UQCRB Cytochrome b-c1 complex subunit 7, Canis lupus

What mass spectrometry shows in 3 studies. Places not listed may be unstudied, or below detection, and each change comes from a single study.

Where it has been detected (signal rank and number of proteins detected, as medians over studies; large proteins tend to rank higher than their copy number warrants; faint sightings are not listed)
- mammary tumor	no. 620 of 2000 (1 study)

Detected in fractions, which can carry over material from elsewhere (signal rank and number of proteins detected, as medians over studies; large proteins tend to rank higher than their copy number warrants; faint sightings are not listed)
- distal colon, mucus	no. 410 of 3600 (1 study)
- cecum, mucus	no. 390 of 2700 (1 study)
- proximal colon, mucus	no. 540 of 3200 (1 study)
- duodenum, mucus	no. 660 of 3300 (1 study)
- jejunum, mucus	no. 800 of 3500 (1 study)

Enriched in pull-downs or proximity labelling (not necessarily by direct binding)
- anti-GFP pull-downs from MDCK-C7 cells expressing tagged human claudins or GFP | claudin 14 pull-down vs GFP alone | 2.3× (n=4)
- anti-GFP pull-downs from MDCK-C7 cells expressing tagged human claudins or GFP | claudin 18.1 pull-down vs GFP alone | 2× (n=4)
- anti-GFP pull-downs from MDCK-C7 cells expressing tagged human claudins or GFP | claudin 18.2 pull-down vs GFP alone | 2.1× (n=4)